O-Acetylserine

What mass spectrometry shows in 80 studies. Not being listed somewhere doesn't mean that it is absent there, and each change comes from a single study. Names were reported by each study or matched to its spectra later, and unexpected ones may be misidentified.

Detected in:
- blood serum (Homo sapiens) — 5 studies
- blood plasma (Homo sapiens) — 5 studies
- liver (Mus musculus) — 5 studies
- urine (Homo sapiens) — 4 studies
- blood serum (Mus musculus) — 4 studies
- feces (Homo sapiens) — 3 studies
- feces (Mus musculus) — 3 studies
- cultured cells (Escherichia coli) — 2 studies
- leaf (Lactuca sativa) — 2 studies
- CD8 T cells (Mus musculus) — 2 studies
- cecal contents (Mus musculus) — 2 studies
- blood plasma (Mus musculus) — 2 studies
- cultured cells (Saccharomyces cerevisiae) — 2 studies
- inflorescence (Arabidopsis thaliana) — 1 study
- leaf (Arabidopsis thaliana) — 1 study
- root (Arabidopsis thaliana) — 1 study
- blood plasma (Bos taurus) — 1 study
- uterine fluid (Bos taurus) — 1 study
- whole animal (Caenorhabditis elegans) — 1 study
- cultured cells (Candida albicans) — 1 study
- mother bulb (Corydalis yanhusuo) — 1 study
- son bulb (Corydalis yanhusuo) — 1 study
- embryo (Danio rerio) — 1 study
- fruit (Eriobotrya japonica) — 1 study
- feces (Felis catus) — 1 study
- fruit (Fragaria x ananassa) — 1 study
- pancreas (Homo sapiens) — 1 study
- cerebrospinal fluid (Homo sapiens) — 1 study
- HOG cells (Homo sapiens) — 1 study
- blood (Homo sapiens) — 1 study
- pulmonary artery smooth muscle cells (Homo sapiens) — 1 study
- MIA PaCa-2 cells (Homo sapiens) — 1 study
- red blood cells (Homo sapiens) — 1 study
- red blood cells (Homo sapiens with Plasmodium falciparum) — 1 study
- A-498 cells (Homo sapiens) — 1 study
- UMRC-2 cells (Homo sapiens) — 1 study
- UMRC-6 cells (Homo sapiens) — 1 study
- iPSC-derived forebrain excitatory neurons (Homo sapiens) — 1 study
- seed (Lens culinaris) — 1 study
- liver (Macaca fascicularis) — 1 study
- blood serum (Macaca fascicularis) — 1 study
- hepatic portal vein serum (Macaca fascicularis) — 1 study
- pupa (Megachile rotundata) — 1 study
- juvenile (Metacarcinus magister) — 1 study
- feces (Mus musculus with Bacteroides acidifaciens) — 1 study
- feces (Mus musculus with Clostridia) — 1 study
- feces (Mus musculus with Escherichia coli) — 1 study
- cecal contents (Mus musculus with Bacteroides thetaiotaomicron with Collinsella aerofaciens with Eubacterium rectale with Parabacteroides distasonis with Edwardsiella tarda) — 1 study
- cecal contents (Mus musculus with Bacteroides thetaiotaomicron with Collinsella aerofaciens with Eubacterium rectale with Parabacteroides distasonis with Edwardsiella tarda with Clostridium sporogenes) — 1 study
- cecal contents (Mus musculus with Citrobacter portucalensis) — 1 study
- feces (Mus musculus with Bacteroides thetaiotaomicron with Collinsella aerofaciens with Eubacterium rectale with Parabacteroides distasonis with Edwardsiella tarda) — 1 study
- feces (Mus musculus with Bacteroides thetaiotaomicron with Collinsella aerofaciens with Eubacterium rectale with Parabacteroides distasonis with Edwardsiella tarda with Clostridium sporogenes) — 1 study
- feces (Mus musculus with Citrobacter portucalensis) — 1 study
- urine (Mus musculus) — 1 study
- urine (Mus musculus with Bacteroides thetaiotaomicron with Collinsella aerofaciens with Eubacterium rectale with Parabacteroides distasonis with Edwardsiella tarda) — 1 study
- urine (Mus musculus with Bacteroides thetaiotaomicron with Collinsella aerofaciens with Eubacterium rectale with Parabacteroides distasonis with Edwardsiella tarda with Clostridium sporogenes) — 1 study
- urine (Mus musculus with Anaerostipes sp.) — 1 study
- urine (Mus musculus with Citrobacter portucalensis) — 1 study
- stress erythroid progenitors (Mus musculus) — 1 study
- hematopoietic stem and progenitor cells (Mus musculus) — 1 study
- cerebrospinal fluid (Mus musculus) — 1 study
- macrophages (Mus musculus) — 1 study
- tumor-associated myeloid cells (Mus musculus) — 1 study
- bone marrow-derived macrophages (Mus musculus) — 1 study
- brain (Mus musculus) — 1 study
- kidney (Mus musculus) — 1 study
- spleen (Mus musculus) — 1 study
- extensor digitorum longus muscle (Mus musculus) — 1 study
- soleus muscle (Mus musculus) — 1 study
- leaf (Ocimum basilicum) — 1 study
- leaf (Oryza sativa) — 1 study
- infected red blood cells (Plasmodium falciparum with Homo sapiens) — 1 study
- cerebrospinal fluid (Rattus norvegicus) — 1 study
- cultured cells (Salmonella enterica) — 1 study
- fruit (Solanum lycopersicum) — 1 study
- cultured cells (Streptococcus gordonii) — 1 study
- cultured cells (Streptococcus mutans) — 1 study
- cultured cells (Streptococcus oralis) — 1 study
- feces (Sus scrofa) — 1 study
- feces (Sus scrofa with Escherichia coli) — 1 study
- flag leaf (Triticum aestivum) — 1 study
- cultured cells (Trypanosoma brucei brucei) — 1 study
- seed (Vigna unguiculata) — 1 study
- small intestine contents (microbial community with Mus musculus) — 1 study
- cecal contents (microbial community with Mus musculus) — 1 study
- feces (microbial community with Mus musculus) — 1 study
- feces (microbial community with Canis lupus familiaris) — 1 study

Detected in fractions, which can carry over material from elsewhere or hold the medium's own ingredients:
- cardiac fibroblasts, culture medium (Homo sapiens) — 1 study
- culture medium (Mus musculus) — 1 study

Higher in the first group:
- five-member bacterial community vs germ-free — cecal contents of adult male Swiss Webster mice — 1.7× (n=9)
- six-member bacterial community vs germ-free — cecal contents of adult male Swiss Webster mice — 1.9× (n=9)
- ridA knockout vs wild type — Salmonella enterica serovar Typhimurium cells grown in M9 minimal medium — 3.8× (n=6)
- ridA Rid2 Rid7 triple knockout vs wild type — Salmonella enterica serovar Typhimurium cells grown in M9 minimal medium — 6.1× (n=6)
- ridA Rid2 Rid7 triple knockout vs wild type — Salmonella enterica cells grown in M9 minimal medium — 3.1× (n=6)
- medium after 48 h of activated T cell culture vs blank medium at 48 h — culture medium conditioned by activated mouse OT-I CD8+ T cells vs cell culture medium without cells, incubated for 48 h — 1.8× (n=3)
- Bacteroides acidifaciens colonization vs germ-free — feces of germ-free C57BL/6 mice — quantified only in B. acidifaciens (n=4)
- Clostridia consortium colonization vs germ-free — feces of germ-free C57BL/6 mice — quantified only in Clostridia (n=4)
- clindamycin with placebo (days 26-28) vs baseline — feces of healthy adult domestic shorthair cats — 2.7× (n=8)
- six-member bacterial community vs germ-free — feces of adult male Swiss Webster mice — 2.2× (n=3)
- white-fleshed vs orange-fleshed cultivars — fruit flesh of loquat cultivars — 1.6× (n=7)
- moderate hyperglycemia (intensive insulin) vs severe hyperglycemia (standard insulin) in streptozotocin diabetes — kidney cortex of male Sprague Dawley rats — 1.8× (n=12)
- 35 °C vs 25 °C germination, both dark and 80% water — seeds of cowpea (Vigna unguiculata) — 4.5× (n=3)
- late (24 h) vs early (8 h) imbibition at 30°C — seeds of Lens culinaris cv. Anicia — 4000× (n=3)
- rewatering for 15 days after drought vs well-watered control — shoots of six-month-old potted Haloxylon salicornicum seedlings — 9.1× (n=4)
- SLC1A1 knockout vs non-targeting control guide — human UMRC-6 clear cell renal carcinoma cells expressing CRISPR guides — 2.9× (n=3)
- cows with metritis vs matched cows without metritis, on the day of metritis diagnosis — uterine fluid of Holstein dairy cows — 8.9× (n=52)

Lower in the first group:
- conventional microbiota vs germ-free — cecal contents of adult male Swiss Webster mice — 88× (n=3)
- Citrobacter portucalensis mono-colonization vs germ-free — cecal contents of adult male Swiss Webster mice — 6.6× (n=8)
- conventional microbiota vs germ-free — feces of adult male Swiss Webster mice — 23× (n=3)
- Citrobacter portucalensis mono-colonization vs germ-free — feces of adult male Swiss Webster mice — 6.5× (n=8)
- high temperature vs control temperature, 7 days — flag leaves of bread wheat cultivar Sonalika — 2.7× (n=6)
- high temperature vs control temperature, 10 days — flag leaves of stay-green bread wheat genotype — 5.9× (n=6)
- BAY 2402234 vs DMSO, in empty-vector cells — human HOG oligodendroglioma cells expressing empty vector — 2.3× (n=8)
- BAY 2402234 vs DMSO, in IDH1 R132H cells — human HOG oligodendroglioma cells expressing IDH1 R132H — 2.8× (n=8)
- indolmycin vs untreated, 88 h after drug administration (second cycle, 44 hpi) — P. falciparum 3D7-infected human erythrocyte cultures — 1.6× (n=3)
- maturity period vs expansion period — mother bulbs of field-grown Corydalis yanhusuo — 1.7× (n=3)
- nitrogen deficiency vs nitrogen sufficient, both well watered — shoots of Arabidopsis thaliana accession Cvi-0 — 1.5× (n=7)